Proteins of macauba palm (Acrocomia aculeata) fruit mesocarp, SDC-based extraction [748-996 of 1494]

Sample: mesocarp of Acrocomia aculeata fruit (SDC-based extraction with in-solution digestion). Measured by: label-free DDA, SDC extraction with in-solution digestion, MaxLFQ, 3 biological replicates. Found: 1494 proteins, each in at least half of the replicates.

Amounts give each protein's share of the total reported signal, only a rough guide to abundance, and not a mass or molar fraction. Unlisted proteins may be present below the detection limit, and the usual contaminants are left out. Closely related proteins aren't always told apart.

rank	symbol	protein id	name	organism	share (ppm)	seen in
748	LOC103717980	A0A8B7CRC6	UTP--glucose-1-phosphate uridylyltransferase	Phoenix dactylifera	77	3/3
749	LOC103706486	A0A8B8J442	Sucrose-phosphate synthase	Phoenix dactylifera	76	3/3
750	LOC120113302	A0A8B9AXJ0	Uncharacterized protein At4g28440-like isoform X2	Phoenix dactylifera	76	3/3
751	LOC105042399	A0A6J0PFU2	ubiquitinyl hydrolase 1	Elaeis guineensis	76	3/3
752	LOC103705413	A0A8B9A7P2	RuBisCO large subunit-binding protein subunit alpha-like isoform X2	Phoenix dactylifera	76	3/3
753	COCNU_11G013550	A0A8K0IQZ2	Uncharacterized protein	Cocos nucifera	76	3/3
754	LOC105060429	A0A6I9SG66	Branched-chain-amino-acid aminotransferase-like protein 2 isoform X1	Elaeis guineensis	76	3/3
755	LOC103713632	A0A8B7CGV7	Branched-chain-amino-acid aminotransferase-like protein 2	Phoenix dactylifera	76	3/3
756	LOC105044938	A0A6I9R6R1	Uncharacterized protein LOC105044938	Elaeis guineensis	76	3/3
757	LOC103718059	A0A8B7CRT0	ATP-dependent Clp protease proteolytic subunit	Phoenix dactylifera	76	2/3
758	LOC105058083	A0A6I9S878	V-type proton ATPase subunit C	Elaeis guineensis	75	3/3
759	COCNU_14G011700	A0A8K0IVY9	Chitinase 2	Cocos nucifera	75	3/3
760	COCNU_07G003850	A0A8K0N4D7	Glucan endo-1,3-beta-glucosidase	Cocos nucifera	75	3/3
761	LOC105046433	A0A6I9RAH3	putative vesicle-associated membrane protein 726	Elaeis guineensis	75	3/3
762	COCNU_02G001030	A0A8K0HX90	17.3 kDa class II heat shock protein	Cocos nucifera	75	3/3
763	LOC105051700	A0A6I9RPZ2	phosphoribosylamine--glycine ligase	Elaeis guineensis	74	3/3
764	LOC105035493	A0A6I9QGX3	Glutamine synthetase	Elaeis guineensis	74	3/3
765	LOC105038588	A0A6I9QR41	3-deoxy-8-phosphooctulonate synthase	Elaeis guineensis	74	3/3
766	LOC105050691	A0A6I9RM16	Pyruvate dehydrogenase E1 component subunit alpha	Elaeis guineensis	73	3/3
767	LOC103717652	A0A8B7MW85	Chalcone--flavanone isomerase	Phoenix dactylifera	73	3/3
768	LOC105039252	A0A6I9QQY5	26S proteasome regulatory subunit 4 homolog A isoform X1	Elaeis guineensis	73	3/3
769	COCNU_09G000230	A0A8K0IJ41	Protein CDI	Cocos nucifera	73	3/3
770	LOC105057049	A0A6I9S688	Beta-hexosaminidase	Elaeis guineensis	73	3/3
771	LOC103720184	A0A8B8ZT44	NADH:quinone reductase	Phoenix dactylifera	73	3/3
772	LOC105048262	A0A6I9RFT1	Uncharacterized protein LOC105048262	Elaeis guineensis	72	3/3
773	LOC105056224	A0A6I9S3Y4	Peroxidase	Elaeis guineensis	72	3/3
774	LOC105051539	A0A6I9RYD7	Glyoxylate/succinic semialdehyde reductase 1	Elaeis guineensis	72	3/3
775	LOC105034274	A0A6I9QF69	Sorbitol dehydrogenase	Elaeis guineensis	72	3/3
776	LOC105034922	A0A6I9QHH7	Adenosylhomocysteinase	Elaeis guineensis	72	3/3
777	COCNU_12G003560	A0A8K0IRN9	Peroxidase	Cocos nucifera	71	3/3
778	LOC105035926	A0A6I9QI64	Aminomethyltransferase	Elaeis guineensis	71	3/3
779	LOC105041131	A0A6I9QW17	T-complex protein 1 subunit delta	Elaeis guineensis	71	3/3
780	LOC105052637	A0A6I9RSL6	Glucose-6-phosphate/phosphate translocator 2, chloroplastic	Elaeis guineensis	71	2/3
781	COCNU_11G011980	A0A8K0N9E4	NADP-dependent glyceraldehyde-3-phosphate dehydrogenase	Cocos nucifera	71	3/3
782	COCNU_06G002290	A0A8K0IAL6	Ras-related protein RIC1	Cocos nucifera	71	3/3
783	LOC105034251	A0A6I9QF44	Coronatine-insensitive protein homolog 1b	Elaeis guineensis	71	3/3
784	LOC105033741	A0A6J0PBW3	Isocitrate dehydrogenase	Elaeis guineensis	71	3/3
785	LOC103705795	A0A8B7BY89	Peroxidase	Phoenix dactylifera	70	3/3
786	COCNU_11G010660	A0A8K0IPZ9	Non-reducing end beta-L-arabinofuranosidase-like GH127 catalytic domain-containing protein	Cocos nucifera	70	3/3
787	LOC105032603	A0A6I9Q9X3	Universal stress protein PHOS32	Elaeis guineensis	70	3/3
788	COCNU_01G004610	A0A8K0HU15	Carboxypeptidase	Cocos nucifera	70	3/3
789	LOC103722295	A0A8B7D112	Glucose-6-phosphate isomerase	Phoenix dactylifera	70	3/3
790	COCNU_11G002120	A0A3B8DFT1	Glyceraldehyde-3-phosphate dehydrogenase	Cocos nucifera	70	3/3
791	LOC105054469	A0A6I9RYE4	Succinate--CoA ligase	Elaeis guineensis	69	3/3
792	LOC105059527	A0A6I9SKB3	Mitogen-activated protein kinase	Elaeis guineensis	69	3/3
793	LOC105053889	A0A6I9S508	methylmalonate-semialdehyde dehydrogenase (CoA acylating)	Elaeis guineensis	69	3/3
794	LOC105060212	A0A6I9SFG5	Protein transport protein SEC13 homolog B	Elaeis guineensis	69	3/3
795	LOC105054224	A0A6I9S633	Uncharacterized protein LOC105054224	Elaeis guineensis	69	3/3
796	LOC105047598	A0A6I9RL38	Riboflavin synthase	Elaeis guineensis	69	3/3
797	LOC103716139	A0A8B7CMB8	Acyl-[acyl-carrier-protein] hydrolase	Phoenix dactylifera	69	2/3
798	LOC105061473	A0A6I9SHG8	N-carbamoylputrescine amidase	Elaeis guineensis	69	3/3
799	LOC105048129	A0A6I9RG01	phosphoenolpyruvate carboxylase	Elaeis guineensis	68	3/3
800	LOC105033206	A0A6I9QBA5	Isoaspartyl peptidase/L-asparaginase 1 isoform X2	Elaeis guineensis	68	3/3
801	COCNU_02G015840	A0A8K0I0H5	transaldolase	Cocos nucifera	68	3/3
802	LOC105037223	A0A6I9QKL5	Vacuolar-processing enzyme	Elaeis guineensis	68	3/3
803	LOC105049131	A0A6I9RHT5	Protein transport protein SEC31 homolog B isoform X1	Elaeis guineensis	68	2/3
804	COCNU_01G012790	A0A8K0HVK5	Heat shock protein 81-3	Cocos nucifera	67	3/3
805	LOC105049746	A0A6I9RJI9	glycine--tRNA ligase	Elaeis guineensis	67	3/3
806	LOC105058330	A0A6I9S9S8	V-type proton ATPase subunit D	Elaeis guineensis	67	3/3
807	LOC103705911	A0A8B7BYK8	phosphoglycerate mutase (2,3-diphosphoglycerate-independent)	Phoenix dactylifera	67	3/3
808	LOC105038721	A0A6J0PFS8	Protein transport protein Sec61 subunit alpha	Elaeis guineensis	67	3/3
809	COCNU_10G006500	A0A8K0IM80	Ubiquitin-conjugating enzyme E2 variant 1D	Cocos nucifera	67	3/3
810	LOC103711196	A0A8B7CB81	serine O-acetyltransferase	Phoenix dactylifera	66	3/3
811	LOC105041395	A0A6I9QXK1	AP-4 complex subunit mu	Elaeis guineensis	66	3/3
812	LOC105058338	B3TM34	30S ribosomal protein S4, chloroplastic	Elaeis guineensis	65	3/3
813	LOC105038374	A0A6I9QP02	Glycine-rich protein 2	Elaeis guineensis	65	3/3
814	LOC105050579	A0A6I9RVL6	glucan endo-1,3-beta-D-glucosidase	Elaeis guineensis	65	3/3
815	LOC105032925	A0A6I9Q9K9	60S ribosomal protein L14-1 isoform X1	Elaeis guineensis	64	3/3
816	COCNU_10G003010	A0A8K0N846	Malic enzyme	Cocos nucifera	64	3/3
817	LOC105044816	A0A6I9RCJ8	Protein ACTIVITY OF BC1 COMPLEX KINASE 3, chloroplastic	Elaeis guineensis	64	3/3
818	LOC105034968	A0A6J0PBS7	dihydrolipoyllysine-residue succinyltransferase	Elaeis guineensis	64	3/3
819	nad9	A0A2Z2CD21	NADH dehydrogenase subunit 9	Cocos nucifera	64	3/3
820	LOC105060073	A0A6I9SDK1	Pathogenesis-related protein PRB1-3	Elaeis guineensis	64	3/3
821	LOC105040609	A0A6I9QUW8	Peptide-N4-(N-acetyl-beta- glucosaminyl)asparagine amidase A	Elaeis guineensis	64	3/3
822	LOC103701964	A0A8B7BNW3	Acetyl-CoA acetyltransferase, cytosolic 1-like	Phoenix dactylifera	63	3/3
823	LOC105047899	A0A6I9REQ3	Heat shock 70 kDa protein 14	Elaeis guineensis	63	3/3
824	LOC105044786	A0A6I9R5R0	Peroxidase	Elaeis guineensis	63	3/3
825	LOC103715387	A0A8B7CKS7	Probable aquaporin TIP1-1	Phoenix dactylifera	63	3/3
826	LOC105056773	A0A6I9S430	14-3-3-like protein B	Elaeis guineensis	63	3/3
827	COCNU_11G007410	A0A8K0IQX5	Plastid-lipid-associated protein, chloroplastic	Cocos nucifera	63	3/3
828	LOC105039713	A0A6I9QWA3	7,8-dihydroneopterin aldolase	Elaeis guineensis	63	2/3
829	LOC105042456	A0A6I9R027	Uncharacterized protein LOC105042456 isoform X1	Elaeis guineensis	62	3/3
830	LOC105047114	A0A6I9RC65	T-complex protein 1 subunit gamma	Elaeis guineensis	62	3/3
831	LOC103712073	A0A8B7MUW3	RNA helicase	Phoenix dactylifera	62	3/3
832	LOC103714334	A0A8B7CIM2	ATP-dependent 6-phosphofructokinase	Phoenix dactylifera	62	3/3
833	LOC105055675	A0A6I9S177	60S ribosomal protein L4	Elaeis guineensis	62	3/3
834	COCNU_03G007500	A0A8K0MZ52	Aspartyl protease 25	Cocos nucifera	62	3/3
835	LOC105058496	A0A6I9SA25	Universal stress protein PHOS34	Elaeis guineensis	61	3/3
836	COCNU_16G001840	A0A8K0NDA1	Thioredoxin reductase	Cocos nucifera	61	2/3
837	LOC105049876	A0A6I9RJV5	Nucleoid-associated protein At2g24020, chloroplastic	Elaeis guineensis	61	3/3
838	COCNU_15G006360	A0A8K0NDN5	Desiccation-related protein PCC13-62	Cocos nucifera	61	3/3
839	LOC105037268	A0A6I9QL31	soluble epoxide hydrolase	Elaeis guineensis	61	3/3
840	LOC105056984	A0A6I9S630	oxoglutarate dehydrogenase (succinyl-transferring)	Elaeis guineensis	61	3/3
841	LOC105054774	A0A6I9RZF9	Tubulin alpha chain	Elaeis guineensis	61	3/3
842	LOC105054989	A0A6I9RZ77	L-lactate dehydrogenase	Elaeis guineensis	60	3/3
843	LOC105037813	A0A6I9QM63	Uncharacterized protein LOC105037813	Elaeis guineensis	60	3/3
844	LOC105048107	A0A6I9RF59	Aspartate aminotransferase	Elaeis guineensis	60	3/3
845	LOC103714588	A0A8B9AKQ2	Mitochondrial dicarboxylate/tricarboxylate transporter DTC-like	Phoenix dactylifera	60	3/3
846	COCNU_12G002570	A0A8K0IR24	Glyoxysomal fatty acid beta-oxidation multifunctional protein MFP-a	Cocos nucifera	60	3/3
847	LOC105057732	A0A6I9S7D0	T-complex protein 1 subunit eta	Elaeis guineensis	60	3/3
848	LOC105042820	A0A6I9R0M5	26S proteasome non-ATPase regulatory subunit 2 homolog	Elaeis guineensis	60	3/3
849	LOC105052456	A0A6J0PNV2	probable calcium-binding protein CML49	Elaeis guineensis	59	3/3
850	LOC105032193	A0A6I9Q8N0	Uncharacterized protein At2g34460, chloroplastic isoform X1	Elaeis guineensis	59	3/3
851	LOC120106801	A0A8B8ZNI2	Gamma-aminobutyrate transaminase 1, mitochondrial	Phoenix dactylifera	59	3/3
852	LOC103715203	A0A8B7CKD3	Acetolactate synthase small subunit 2, chloroplastic isoform X2	Phoenix dactylifera	59	2/3
853	LOC105053192	A0A6I9S368	16.0 kDa heat shock protein, peroxisomal	Elaeis guineensis	59	3/3
854	LOC105048485	A0A6I9RG24	Alpha,alpha-trehalose-phosphate synthase	Elaeis guineensis	59	3/3
855	LOC105061192	A0A6I9SPR5	Aconitate hydratase	Elaeis guineensis	58	3/3
856	LOC103706618	A0A8B7C0D0	Succinate--CoA ligase	Phoenix dactylifera	58	3/3
857	LOC105043725	A0A6I9R379	Palmitoyl-protein thioesterase 1	Elaeis guineensis	58	3/3
858	COCNU_02G015160	A0A8K0MXK1	40S ribosomal protein S8	Cocos nucifera	58	3/3
859	COCNU_02G009700	A0A8K0I018	Ribonuclease	Cocos nucifera	58	3/3
860	COCNU_08G004340	A0A8K0IHD9	Thioredoxin reductase	Cocos nucifera	57	3/3
861	LOC105051075	A0A6I9RX22	ATP-dependent Clp protease ATP-binding subunit ClpA homolog CD4B, chloroplastic isoform X2	Elaeis guineensis	57	3/3
862	COCNU_01G009630	A0A8K0HV24	Protein CREG1	Cocos nucifera	57	3/3
863	LOC105050839	A0A6I9RNJ2	Coatomer subunit beta	Elaeis guineensis	57	3/3
864	COCNU_02G014500	A0A8K0I0V6	Alpha-soluble NSF attachment protein	Cocos nucifera	56	3/3
865	PFK	A0A8K0N316	ATP-dependent 6-phosphofructokinase	Cocos nucifera	56	3/3
866	LOC103703574	A0A8B8ZM71	Ras-related protein RABH1b	Phoenix dactylifera	56	3/3
867	LOC105047686	A0A6I9RDZ9	cytidine deaminase	Elaeis guineensis	56	3/3
868	COCNU_09G008680	A0A8K0IM48	Cell division cycle protein 48	Cocos nucifera	56	3/3
869	LOC103723663	A0A8B7D4A8	Uncharacterized protein LOC103723663	Phoenix dactylifera	56	2/3
870	LOC109504800	A0A6J0PQ73	Gibberellin-regulated protein 1	Elaeis guineensis	56	3/3
871	LOC105043793	A0A6I9R9Q9	Nucleolin isoform X1	Elaeis guineensis	56	3/3
872	LOC105036425	A0A6I9QJ28	UDP-rhamnose:rhamnosyltransferase 1	Elaeis guineensis	56	3/3
873	LOC105046209	A0A6I9RAE4	Uncharacterized protein LOC105046209	Elaeis guineensis	56	3/3
874	LOC105036769	A0A6J0PDG0	Acetolactate synthase small subunit 1, chloroplastic	Elaeis guineensis	55	3/3
875	LOC105061410	A0A6I9SJ95	Mitochondrial import inner membrane translocase subunit	Elaeis guineensis	55	3/3
876	LOC105060661	A0A8N4ESN5	Elongation factor 1-delta 1	Elaeis guineensis	54	3/3
877	LOC105044407	A0A6I9R6K8	Protein TRIGALACTOSYLDIACYLGLYCEROL 2, chloroplastic	Elaeis guineensis	54	3/3
878	LOC105038767	A0A6I9QRI4	Elongation factor Tu	Elaeis guineensis	54	3/3
879	LOC103705517	A0A8B7BXK3	Short-chain dehydrogenase TIC 32, chloroplastic-like	Phoenix dactylifera	54	3/3
880	LOC103719990	A0A8B9A1E8	Pullulanase 1, chloroplastic isoform X1	Phoenix dactylifera	54	3/3
881	LOC103714894	A0A8B7CJH7	3-ketoacyl-CoA thiolase 2, peroxisomal-like	Phoenix dactylifera	54	3/3
882	LOC105056377	A0A6I9S443	Calmodulin isoform X1	Elaeis guineensis	54	3/3
883	COCNU_07G012260	A0A8K0N5U7	Membrane steroid-binding protein 1	Cocos nucifera	54	3/3
884	LOC103697378	A0A8B7BI99	Putrescine hydroxycinnamoyltransferase 1-like	Phoenix dactylifera	54	3/3
885	LOC105035389	A0A6I9QJ61	Proteasome subunit beta	Elaeis guineensis	54	3/3
886	LOC105042890	A0A6I9R2L4	Glutathione peroxidase	Elaeis guineensis	53	3/3
887	LOC103721190	A0A8B7CYV6	Uncharacterized protein LOC103721190 isoform X2	Phoenix dactylifera	53	3/3
888	LOC103699826	A0A8B8ZKN0	Pyruvate dehydrogenase E1 component subunit alpha	Phoenix dactylifera	53	2/3
889	LOC103700686	A0A8B8ZG36	probable aldo-keto reductase 2	Phoenix dactylifera	52	3/3
890	LOC105036846	A0A6I9QKF5	Patellin-3 isoform X2	Elaeis guineensis	52	3/3
891	LOC105053171	A0A6I9RVG6	Dihydropyrimidine dehydrogenase (NADP(+)), chloroplastic	Elaeis guineensis	52	3/3
892	LOC105035747	A0A6I9QK77	40S ribosomal protein S13	Elaeis guineensis	52	2/3
893	LOC105039892	A0A6I9QUM9	Probable polygalacturonase	Elaeis guineensis	52	3/3
894	LOC105056327	A0A6I9S403	phosphoribosylglycinamide formyltransferase 1	Elaeis guineensis	51	3/3
895	LOC105036954	A0A6I9QK44	laccase	Elaeis guineensis	51	3/3
896	LOC105044009	A0A6I9R3T9	Uncharacterized protein LOC105044009	Elaeis guineensis	51	3/3
897	LOC105051058	A0A6I9RNC6	GEM-like protein 5	Elaeis guineensis	51	3/3
898	LOC105061185	A0A6I9SGQ4	Phospholipid scramblase	Elaeis guineensis	51	3/3
899	LOC103697143	A0A8B9AQV0	(S)-2-hydroxy-acid oxidase	Phoenix dactylifera	51	3/3
900	LOC103721005	A0A8B7CYM8	Uricase	Phoenix dactylifera	50	2/3
901	LOC105034954	A0A6I9QG45	Probable calcium-binding protein CML7	Elaeis guineensis	50	3/3
902	LOC105035858	A0A6I9QI16	Alpha-galactosidase	Elaeis guineensis	50	3/3
903	LOC105056882	A0A6J0PJ39	Polygalacturonase-like	Elaeis guineensis	50	3/3
904	LOC105041173	A0A6I9QWF0	Guanine nucleotide-binding protein subunit beta-like protein A	Elaeis guineensis	50	3/3
905	LOC105054958	A0A6I9S0B1	Phosphoglycerate mutase-like protein AT74H	Elaeis guineensis	50	3/3
906	LOC105035404	A0A6I9QIR4	Elongation factor Tu	Elaeis guineensis	50	3/3
907	COCNU_15G000550	A0A8K0IWA8	Cell division protein FtsZ, chloroplastic	Cocos nucifera	49	3/3
908	LOC105060689	A0A6I9SNF5	Mitochondrial outer membrane protein porin 5	Elaeis guineensis	49	3/3
909	LOC103698392	A0A8B9A3W4	Phosphotransferase	Phoenix dactylifera	49	3/3
910	LOC105033278	A0A6I9QBJ1	Uridine 5'-monophosphate synthase	Elaeis guineensis	49	3/3
911	LOC105045699	A0A6I9R8L9	Ubiquitin-conjugating enzyme E2 7 isoform X2	Elaeis guineensis	49	3/3
912	LOC103720880	A0A8B8ZBE7	40S ribosomal protein S4	Phoenix dactylifera	48	3/3
913	LOC105048512	A0A6I9RG49	Ubiquitin receptor RAD23	Elaeis guineensis	48	3/3
914	LOC105041809	A0A6I9R3A1	26S proteasome non-ATPase regulatory subunit 11 homolog	Elaeis guineensis	48	3/3
915	COCNU_14G006270	A0A8K0IV09	Uncharacterized protein	Cocos nucifera	48	3/3
916	COCNU_06G010910	A0A8K0ICB9	Putative proteasome inhibitor	Cocos nucifera	47	3/3
917	LOC103705381	A0A8B9AIR1	Uncharacterized protein LOC103705381	Phoenix dactylifera	47	2/3
918	LOC105051697	A0A6I9RQZ7	Cullin-associated NEDD8-dissociated protein 1	Elaeis guineensis	47	3/3
919	LOC105046758	A0A6I9RBB5	Actin-depolymerizing factor isoform X2	Elaeis guineensis	47	3/3
920	COCNU_11G005180	A0A8K0INV3	Putative Polygalacturonase	Cocos nucifera	47	3/3
921	atp4	A0A2R4FZH7	ATP synthase protein MI25	Phoenix dactylifera	47	3/3
922	COCNU_06G004980	A0A8K0IB36	serine O-acetyltransferase	Cocos nucifera	46	3/3
923	LOC105041860	A0A6I9QZR5	Oryzain gamma chain	Elaeis guineensis	46	3/3
924	LOC105035107	A0A6I9QG23	1-aminocyclopropane-1-carboxylate oxidase	Elaeis guineensis	46	3/3
925	LOC105043640	A0A6I9R4N7	Protein TRIGALACTOSYLDIACYLGLYCEROL 1, chloroplastic	Elaeis guineensis	46	3/3
926	LOC105046819	A0A6I9RBL3	threonine synthase	Elaeis guineensis	46	3/3
927	LOC105042857	A0A6I9R0Q2	Luminal-binding protein 4 isoform X2	Elaeis guineensis	45	3/3
928	LOC105042885	A0A6I9R0S5	Tubulin beta chain	Elaeis guineensis	45	3/3
929	LOC105041016	A0A6I9QVY8	Aspartic proteinase oryzasin-1 isoform X1	Elaeis guineensis	45	3/3
930	LOC105042834	A0A6I9R0Z2	UPF0426 protein At1g28150, chloroplastic	Elaeis guineensis	45	3/3
931	LOC103715398	A0A8B7CKY0	Monodehydroascorbate reductase 3, cytosolic	Phoenix dactylifera	45	3/3
932	LOC105060683	A0A6I9SH50	ADP-ribosylation factor-like protein 8a	Elaeis guineensis	45	3/3
933	LOC105058794	A0A6J0PRP9	Alpha-glucan water dikinase, chloroplastic isoform X2	Elaeis guineensis	45	3/3
934	LOC105058811	A0A6I9SIH7	Glutaredoxin	Elaeis guineensis	44	3/3
935	COCNU_02G013170	A0A8K0I0M8	Glucose-6-phosphate 1-dehydrogenase	Cocos nucifera	44	3/3
936	LOC105051965	A0A6I9RQU6	Thiamine thiazole synthase, chloroplastic	Elaeis guineensis	44	3/3
937	LOC103701435	A0A8B7BMQ1	Glucan endo-1,3-beta-glucosidase 6-like	Phoenix dactylifera	44	3/3
938	COCNU_04G013440	A0A8K0I6T1	mannosyl-glycoprotein endo-beta-N-acetylglucosaminidase	Cocos nucifera	43	3/3
939	COCNU_04G001090	A0A8K0MZN4	peptidylprolyl isomerase	Cocos nucifera	43	3/3
940	LOC105051517	A0A6I9RPF5	Outer envelope pore protein 37, chloroplastic isoform X2	Elaeis guineensis	43	3/3
941	LOC105037657	A0A6I9QNY8	cinnamyl-alcohol dehydrogenase	Elaeis guineensis	43	3/3
942	LOC103722365	A0A8B7D1K1	4-hydroxyphenylpyruvate dioxygenase	Phoenix dactylifera	43	2/3
943	COCNU_14G011370	A0A8K0IW17	UDP-arabinopyranose mutase	Cocos nucifera	43	3/3
944	LOC105048842	A0A6I9RQ96	Basic leucine zipper and W2 domain-containing protein 2	Elaeis guineensis	43	3/3
945	LOC105053181	A0A6I9S346	Glutamine synthetase	Elaeis guineensis	43	3/3
946	COCNU_06G016350	A0A8K0IE01	ATP synthase subunit gamma, mitochondrial	Cocos nucifera	43	3/3
947	LOC105034921	A0A6I9QFE2	Serine hydroxymethyltransferase	Elaeis guineensis	43	3/3
948	COCNU_11G006660	A0A8K0IQS3	Heat shock protein 81-3	Cocos nucifera	42	2/3
949	LOC105040215	A0A6I9QVH0	Glycosyltransferase	Elaeis guineensis	42	3/3
950	LOC103707762	A0A8B7C305	Fructokinase-1-like isoform X2	Phoenix dactylifera	42	2/3
951	LOC105049214	A0A6I9RI08	Inositol-1-monophosphatase	Elaeis guineensis	42	3/3
952	LOC105047496	A0A6I9RKP7	Enoyl-CoA delta isomerase 2, peroxisomal	Elaeis guineensis	42	3/3
953	LOC105053557	A0A6I9RVH5	Protein TIC 20	Elaeis guineensis	42	2/3
954	LOC103695793	A0A8B7BFA8	V-type proton ATPase subunit C	Phoenix dactylifera	42	3/3
955	COCNU_06G007950	A0A8K0ICD2	2-hydroxyacyl-CoA lyase	Cocos nucifera	42	3/3
956	LOC103711909	A0A8B7CCR9	40S ribosomal protein S15	Phoenix dactylifera	42	3/3
957	LOC105040360	A0A6I9QU53	Single-stranded DNA-binding protein WHY1, chloroplastic isoform X1	Elaeis guineensis	42	3/3
958	Hd3a	A0A218L0U6	Heading date 3a	Elaeis guineensis	41	3/3
959	EH	G8FGH0	Putative epoxide hydrolase	Elaeis guineensis	41	3/3
960	LOC105047589	A0A6J0PKA9	Ketol-acid reductoisomerase	Elaeis guineensis	41	3/3
961	COCNU_05G010580	A0A8K0I9X1	Peroxidase	Cocos nucifera	41	3/3
962	LOC105055443	A0A6I9S9A1	RING-type E3 ubiquitin transferase	Elaeis guineensis	41	3/3
963	COCNU_10G008180	A0A8K0IMV2	Lactoylglutathione lyase	Cocos nucifera	41	3/3
964	LOC105056719	A0A6I9SCV8	Protein YIF1B-B	Elaeis guineensis	41	3/3
965	LOC105056797	A0A6I9S5H7	Uncharacterized protein LOC105056797	Elaeis guineensis	40	3/3
966	LOC105038099	A0A6I9QMB1	pyruvate, phosphate dikinase	Elaeis guineensis	40	3/3
967	LOC105054966	A0A6I9S036	Probable polygalacturonase	Elaeis guineensis	40	3/3
968	LOC105059289	A0A6I9SCH5	60S acidic ribosomal protein P1 isoform X2	Elaeis guineensis	40	2/3
969	LOC103700935	A0A8B7MSW9	Nitrogen regulatory protein P-II homolog	Phoenix dactylifera	40	3/3
970	LOC120112159	A0A8B9AKA5	2-alkenal reductase (NADP(+)-dependent)-like isoform X2	Phoenix dactylifera	40	2/3
971	LOC105050837	A0A6I9RNL0	Prefoldin subunit 1	Elaeis guineensis	40	3/3
972	LOC105052556	A0A6I9RSM5	Importin subunit alpha	Elaeis guineensis	40	3/3
973	LOC105056682	A0A6I9S437	Sucrose synthase	Elaeis guineensis	39	3/3
974	LOC105056975	A0A6I9S5W7	Arginine biosynthesis bifunctional protein ArgJ, chloroplastic	Elaeis guineensis	39	3/3
975	LOC105060089	A0A6I9SF60	Malate dehydrogenase	Elaeis guineensis	39	3/3
976	LOC103696425	A0A8B7BH09	Glycosyltransferase	Phoenix dactylifera	39	3/3
977	LOC105043229	A0A6I9R1P2	Ras-related protein RABA1f	Elaeis guineensis	39	2/3
978	LOC105060112	A0A6I9SEI6	Coatomer subunit gamma	Elaeis guineensis	39	3/3
979	LOC105049051	A0A8N4IGZ0	Thiosulfate/3-mercaptopyruvate sulfurtransferase 1, mitochondrial	Elaeis guineensis	38	3/3
980	LOC105039566	A0A6I9QTQ1	Tetraspanin-8	Elaeis guineensis	38	2/3
981	COCNU_05G003840	A0A8K0I9E2	Mitochondrial outer membrane protein porin 5-like	Cocos nucifera	38	3/3
982	LOC103714798	A0A8B8ZHT0	Alpha-galactosidase	Phoenix dactylifera	38	3/3
983	atpB	Q7HDI4	ATP synthase subunit beta, chloroplastic	Acrocomia aculeata	38	3/3
984	COCNU_14G011280	A0A8K0IW70	Eukaryotic translation initiation factor 3 subunit M	Cocos nucifera	38	3/3
985	LOC105058757	A0A6I9SAT9	Isoflavone reductase-like protein	Elaeis guineensis	38	3/3
986	LOC103711666	A0A8B9A6Y1	2-haloacrylate reductase	Phoenix dactylifera	38	3/3
987	COCNU_05G004910	A0A8K0I8B8	2-hydroxyisoflavanone dehydratase	Cocos nucifera	38	2/3
988	LOC105060392	A0A6I9SMM5	Alpha-mannosidase	Elaeis guineensis	38	3/3
989	LOC105033044	A0A6I9QAY5	Ferredoxin	Elaeis guineensis	37	3/3
990	LOC105048127	A0A6I9RFE6	Peroxin-7	Elaeis guineensis	37	3/3
991	LOC105039896	A0A6I9QUN2	Importin subunit alpha	Elaeis guineensis	37	3/3
992	LOC105034554	A0A6I9QG15	Ubiquitin-fold modifier-conjugating enzyme 1	Elaeis guineensis	37	3/3
993	LOC105032687	B3TLR5	Nuclear transport factor 2	Elaeis guineensis	37	3/3
994	LOC105061460	A0A6I9SQF6	Transcription factor SRM1	Elaeis guineensis	37	3/3
995	LOC105043668	A0A6I9R311	Coatomer subunit alpha	Elaeis guineensis	37	3/3
996	LOC105033248	A0A6I9QAV5	Subtilisin-like protease SBT1.7	Elaeis guineensis	37	3/3